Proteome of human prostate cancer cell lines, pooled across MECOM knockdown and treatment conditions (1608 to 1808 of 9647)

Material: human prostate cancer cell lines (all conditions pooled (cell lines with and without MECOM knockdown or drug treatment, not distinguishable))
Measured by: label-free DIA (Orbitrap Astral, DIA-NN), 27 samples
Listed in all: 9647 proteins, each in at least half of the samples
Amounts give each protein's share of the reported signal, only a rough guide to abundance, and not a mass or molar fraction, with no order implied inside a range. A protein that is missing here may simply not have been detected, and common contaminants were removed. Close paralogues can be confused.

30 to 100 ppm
ATP-binding cassette sub-family F member 1 (ABCF1) [Q8NE71]; Golgi resident protein GCP60 (ACBD3) [Q9H3P7]; Long-chain-fatty-acid--CoA ligase 1 (ACSL1) [P33121]; Acylphosphatase-1 (ACYP1) [P07311]; S-adenosylhomocysteine hydrolase-like protein 1 (AHCYL1) [O43865]; GTP:AMP phosphotransferase AK3, mitochondrial (AK3) [Q9UIJ7]; Delta-1-pyrroline-5-carboxylate dehydrogenase, mitochondrial (ALDH4A1) [P30038]; AP-1 complex subunit sigma-1A (AP1S1) [P61966]; Arginine and glutamate-rich protein 1 (ARGLU1) [Q9NWB6]; ADP-ribosylation factor-like protein 8A (ARL8A) [Q96BM9]; Aspartyl/asparaginyl beta-hydroxylase (ASPH) [Q12797].
Sodium/potassium-transporting ATPase subunit beta-3 (ATP1B3) [P54709]; BRISC and BRCA1-A complex member 2 (BABAM2) [Q9NXR7]; B-cell CLL/lymphoma 7 protein family member A (BCL7A) [Q4VC05]; BH3-interacting domain death agonist (BID) [P55957]; Biliverdin reductase A (BLVRA) [P53004]; 18S rRNA (guanine-N(7))-methyltransferase (BUD23) [O43709]; PAT complex subunit CCDC47 (CCDC47) [Q96A33]; CD2-associated protein (CD2AP) [Q9Y5K6]; Cyclin-dependent kinase 5 (CDK5) [Q00535]; CDK5 regulatory subunit-associated protein 3 (CDK5RAP3) [Q96JB5]; Ceramide synthase 2 (CERS2) [Q96G23].
Charged multivesicular body protein 1a (CHMP1A) [Q9HD42]; Cyclin-dependent kinases regulatory subunit 1 (CKS1B) [P61024]; ATP-dependent clpX-like chaperone, mitochondrial (CLPX) [O76031]; CCR4-NOT transcription complex subunit 1 (CNOT1) [A5YKK6]; COMM domain-containing protein 10 (COMMD10) [Q9Y6G5]; COP9 signalosome complex subunit 4 (COPS4) [Q9BT78]; Cytochrome c oxidase subunit 7A2, mitochondrial (COX7A2) [P14406]; Carnitine O-palmitoyltransferase 2, mitochondrial (CPT2) [P23786]; Protein CREG1 (CREG1) [O75629]; C-terminal-binding protein 2 (CTBP2) [P56545]; Cathepsin Z (CTSZ) [Q9UBR2].
Cullin-4B (CUL4B) [Q13620]; NADH-cytochrome b5 reductase 1 (CYB5R1) [Q9UHQ9]; Small ribosomal subunit protein mS29 (DAP3) [P51398]; Dynactin subunit 1 (DCTN1) [Q14203]; Protein DDI1 homolog 2 (DDI2) [Q5TDH0]; Probable ATP-dependent RNA helicase DDX27 (DDX27) [Q96GQ7]; DNA fragmentation factor subunit alpha (DFFA) [O00273]; Dehydrogenase/reductase SDR family member 2, mitochondrial (DHRS2) [Q13268]; ATP-dependent RNA helicase DHX30 (DHX30) [Q7L2E3]; Exosome complex exonuclease RRP44 (DIS3) [Q9Y2L1]; Desmoglein-2 (DSG2) [Q14126].
Cytoplasmic dynein 1 light intermediate chain 2 (DYNC1LI2) [O43237]; Enoyl-CoA delta isomerase 2 (ECI2) [O75521]; Enhancer of mRNA-decapping protein 4 (EDC4) [Q6P2E9]; Etoposide-induced protein 2.4 homolog (EI24) [O14681]; Transcription and mRNA export factor ENY2 (ENY2) [Q9NPA8]; ERO1-like protein alpha (ERO1A) [Q96HE7]; FAS-associated factor 1 (FAF1) [Q9UNN5]; Protein FAM50A (FAM50A) [Q14320]; Protein FAM98B (FAM98B) [Q52LJ0]; Ferrochelatase, mitochondrial (FECH) [P22830]; Mitochondrial fission 1 protein (FIS1) [Q9Y3D6].
Protein flightless-1 homolog (FLII) [Q13045]; Flotillin-1 (FLOT1) [O75955]; Lysosomal acid glucosylceramidase (GBA1) [P04062]; Golgi-specific brefeldin A-resistance guanine nucleotide exchange factor 1 (GBF1) [Q92538]; Growth hormone-inducible transmembrane protein (GHITM) [Q9H3K2]; Guanine nucleotide-binding protein G(I)/G(S)/G(T) subunit beta-1 (GNB1) [P62873]; Glucosamine-6-phosphate deaminase 1 (GNPDA1) [P46926]; Glycogen synthase kinase-3 beta (GSK3B) [P49841]; Gelsolin (GSN) [P06396]; General transcription factor IIE subunit 1 (GTF2E1) [P29083]; HCLS1-associated protein X-1 (HAX1) [O00165].
HEAT repeat-containing protein 1 (HEATR1) [Q9H583]; Hepatocyte growth factor-regulated tyrosine kinase substrate (HGS) [O14964]; Porphobilinogen deaminase (HMBS) [P08397]; Estradiol 17-beta-dehydrogenase 11 (HSD17B11) [Q8NBQ5]; Heat shock 70 kDa protein 14 (HSPA14) [Q0VDF9]; Hsp70-binding protein 1 (HSPBP1) [Q9NZL4]; Insulin-degrading enzyme (IDE) [P14735]; U3 small nucleolar ribonucleoprotein protein IMP3 (IMP3) [Q9NV31]; Importin-4 (IPO4) [Q8TEX9]; Small kinetochore-associated protein (KNSTRN) [Q9Y448]; Importin subunit alpha-3 (KPNA4) [O00629].
Ragulator complex protein LAMTOR5 (LAMTOR5) [O43504]; Glutathione S-transferase LANCL1 (LANCL1) [O43813]; Legumain (LGMN) [Q99538]; Lipopolysaccharide-responsive and beige-like anchor protein (LRBA) [P50851]; Putative RNA-binding protein Luc7-like 1 (LUC7L) [Q9NQ29]; Luc7-like protein 3 (LUC7L3) [O95232]; ADP-ribose glycohydrolase MACROD1 (MACROD1) [Q9BQ69]; Mediator of RNA polymerase II transcription subunit 8 (MED8) [Q96G25]; Methionine aminopeptidase 1 (METAP1) [P53582]; 3-mercaptopyruvate sulfurtransferase (MPST) [P25325]; Large ribosomal subunit protein uL16m (MRPL16) [Q9NX20].
Large ribosomal subunit protein uL2m (MRPL2) [Q5T653]; Large ribosomal subunit protein uL22m (MRPL22) [Q9NWU5]; Large ribosomal subunit protein uL3m (MRPL3) [P09001]; Large ribosomal subunit protein bL34m (MRPL34) [Q9BQ48]; Large ribosomal subunit protein mL43 (MRPL43) [Q8N983]; Large ribosomal subunit protein mL46 (MRPL46) [Q9H2W6]; Large ribosomal subunit protein mL51 (MRPL51) [Q4U2R6]; Small ribosomal subunit protein uS2m (MRPS2) [Q9Y399]; Small ribosomal subunit protein mS22 (MRPS22) [P82650]; Small ribosomal subunit protein mS23 (MRPS23) [Q9Y3D9]; Small ribosomal subunit protein uS3m (MRPS24) [Q96EL2].
Small ribosomal subunit protein mS26 (MRPS26) [Q9BYN8]; Myocardin-related transcription factor B (MRTFB) [Q9ULH7]; RNA-binding protein Musashi homolog 1 (MSI1) [O43347]; MYG1 exonuclease (MYG1) [Q9HB07]; Nicotinate phosphoribosyltransferase (NAPRT) [Q6XQN6]; Condensin complex subunit 2 (NCAPH) [Q15003]; Nuclear receptor coactivator 5 (NCOA5) [Q9HCD5]; NADH dehydrogenase [ubiquinone] 1 alpha subcomplex subunit 12 (NDUFA12) [Q9UI09]; NADH dehydrogenase [ubiquinone] 1 alpha subcomplex assembly factor 2 (NDUFAF2) [Q8N183]; NADH dehydrogenase [ubiquinone] 1 beta subcomplex subunit 4 (NDUFB4) [O95168]; NADH dehydrogenase [ubiquinone] 1 beta subcomplex subunit 8, mitochondrial (NDUFB8) [O95169].
NADH dehydrogenase [ubiquinone] 1 beta subcomplex subunit 9 (NDUFB9) [Q9Y6M9]; Nuclear transcription factor Y subunit gamma (NFYC) [Q13952]; NHL repeat-containing protein 2 (NHLRC2) [Q8NBF2]; NIF3-like protein 1 (NIF3L1) [Q9GZT8]; Deaminated glutathione amidase (NIT1) [Q86X76]; Neurolysin, mitochondrial (NLN) [Q9BYT8]; U3 small nucleolar RNA-associated protein NOL7 (NOL7) [Q9UMY1]; Nuclear respiratory factor 1 (NRF1) [Q16656]; NudC domain-containing protein 2 (NUDCD2) [Q8WVJ2]; Nuclear pore complex protein Nup107 (NUP107) [P57740]; Nuclear pore complex protein Nup133 (NUP133) [Q8WUM0].
Nucleoporin Nup37 (NUP37) [Q8NFH4]; Nuclear pore glycoprotein p62 (NUP62) [P37198]; Nuclear pore complex protein Nup85 (NUP85) [Q9BW27]; Nuclear pore complex protein Nup98-Nup96 (NUP98) [P52948]; Dynamin-like GTPase OPA1, mitochondrial (OPA1) [O60313]; Prolyl 4-hydroxylase subunit alpha-1 (P4HA1) [P13674]; RNA polymerase II-associated factor 1 homolog (PAF1) [Q8N7H5]; Poly(A) polymerase alpha (PAPOLA) [P51003]; Protein RRP5 homolog (PDCD11) [Q14690]; PDZ and LIM domain protein 5 (PDLIM5) [Q96HC4]; Prefoldin subunit 6 (PFDN6) [O15212].
Phosphoglucomutase-1 (PGM1) [P36871]; GPI-anchor transamidase component PIGS (PIGS) [Q96S52]; Phosphatidylinositol transfer protein alpha isoform (PITPNA) [Q00169]; Plakophilin-3 (PKP3) [Q9Y446]; Procollagen-lysine,2-oxoglutarate 5-dioxygenase 1 (PLOD1) [Q02809]; Multifunctional procollagen lysine hydroxylase and glycosyltransferase LH3 (PLOD3) [O60568]; Plastin-1 (PLS1) [Q14651]; Polymerase delta-interacting protein 3 (POLDIP3) [Q9BY77]; DNA-directed RNA polymerase I subunit RPA34 (POLR1G) [O15446]; Peptidyl-prolyl cis-trans isomerase E (PPIE) [Q9UNP9]; Protein phosphatase methylesterase 1 (PPME1) [Q9Y570].
RelA-associated inhibitor (PPP1R13L) [Q8WUF5]; Serine/threonine-protein phosphatase 2A 56 kDa regulatory subunit delta isoform (PPP2R5D) [Q14738]; Serine/threonine-protein phosphatase 5 (PPP5C) [P53041]; Guanine nucleotide-exchange factor SEC12 (PREB) [Q9HCU5]; U4/U6 small nuclear ribonucleoprotein Prp4 (PRPF4) [O43172]; Proteasome inhibitor PI31 subunit (PSMF1) [Q92530]; Phosphatidylserine synthase 1 (PTDSS1) [P48651]; Prostaglandin reductase 1 (PTGR1) [Q14914]; Pseudouridylate synthase 1 homolog (PUS1) [Q9Y606]; Pseudouridylate synthase 7 homolog (PUS7) [Q96PZ0]; Periodic tryptophan protein 2 homolog (PWP2) [Q15269].
Pyrroline-5-carboxylate reductase 3 (PYCR3) [Q53H96]; Ras-related protein Rab-8A (RAB8A) [P61006]; mRNA export factor RAE1 (RAE1) [P78406]; Ras-related protein Rap-2b (RAP2B) [P61225]; Splicing factor 45 (RBM17) [Q96I25]; Regulator of microtubule dynamics protein 3 (RMDN3) [Q96TC7]; Regulation of nuclear pre-mRNA domain-containing protein 1A (RPRD1A) [Q96P16]; RRP15-like protein (RRP15) [Q9Y3B9]; Reticulon-4 (RTN4) [Q9NQC3]; Phosphatidylinositol-3-phosphatase SAC1 (SACM1L) [Q9NTJ5]; Spliceosome associated factor 3, U4/U6 recycling protein (SART3) [Q15020].
Secretory carrier-associated membrane protein 1 (SCAMP1) [O15126]; Lysosome membrane protein 2 (SCARB2) [Q14108]; Protein SCO2 homolog, mitochondrial (SCO2) [O43819]; Translocation protein SEC63 homolog (SEC63) [Q9UGP8]; Serpin B5 (SERPINB5) [P36952]; Sphingosine-1-phosphate lyase 1 (SGPL1) [O95470]; Shootin-1 (SHTN1) [A0MZ66]; Superkiller complex protein 8 (SKIC8) [Q9GZS3]; Spermine synthase (SMS) [P52788]; Sorting nexin-12 (SNX12) [Q9UMY4]; C-Jun-amino-terminal kinase-interacting protein 4 (SPAG9) [O60271].
Sepiapterin reductase (SPR) [P35270]; Signal recognition particle subunit SRP54 (SRP54) [P61011]; Stromal interaction molecule 1 (STIM1) [Q13586]; Serine/threonine-protein kinase 26 (STK26) [Q9P289]; Syntaxin-7 (STX7) [O15400]; Synaptogyrin-2 (SYNGR2) [O43760]; Transducin beta-like protein 3 (TBL3) [Q12788]; TATA box-binding protein-like 1 (TBPL1) [P62380]; Transcription elongation regulator 1 (TCERG1) [O14776]; Ribosome quality control complex subunit TCF25 (TCF25) [Q9BQ70]; Mitochondrial import inner membrane translocase subunit TIM50 (TIMM50) [Q3ZCQ8].
TIP41-like protein (TIPRL) [O75663]; Transmembrane 9 superfamily member 3 (TM9SF3) [Q9HD45]; Transmembrane protein 33 (TMEM33) [P57088]; Pachytene checkpoint protein 2 homolog (TRIP13) [Q15645]; Tubulin beta-2A chain (TUBB2A) [Q13885]; Ubiquitin-conjugating enzyme E2 R2 (UBE2R2) [Q712K3]; Ubiquitin-conjugating enzyme E2 T (UBE2T) [Q9NPD8]; Ubiquitin-like protein 5 (UBL5) [Q9BZL1]; Ubiquitin-like domain-containing CTD phosphatase 1 (UBLCP1) [Q8WVY7]; Ubiquitin carboxyl-terminal hydrolase 21 (USP21) [Q9UK80]; Ubiquitin carboxyl-terminal hydrolase 39 (USP39) [Q53GS9].
WD repeat-containing protein 18 (WDR18) [Q9BV38]; Exportin-7 (XPO7) [Q9UIA9]; Transcriptional repressor protein YY1 (YY1) [P25490].